PEX11-5 Peroxisomal membrane protein 11-5, Oryza sativa

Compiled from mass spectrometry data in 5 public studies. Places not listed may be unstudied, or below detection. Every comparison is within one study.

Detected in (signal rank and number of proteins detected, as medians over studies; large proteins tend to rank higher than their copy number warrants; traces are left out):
• seed	no. 900 of 6000 (1 study)
• leaf	no. 1100 of 6800 (4 studies, 740 to 2200)
• leaf (Oryza sativa with Magnaporthe oryzae)	no. 1100 of 2300 (1 study)
• seedling	no. 1800 of 4200 (1 study)

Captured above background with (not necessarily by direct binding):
• pull-downs from native extracts of 2-week-old rice seedlings; pull-down from GPX1-overexpressing line vs wild type: 4.3× (n=3)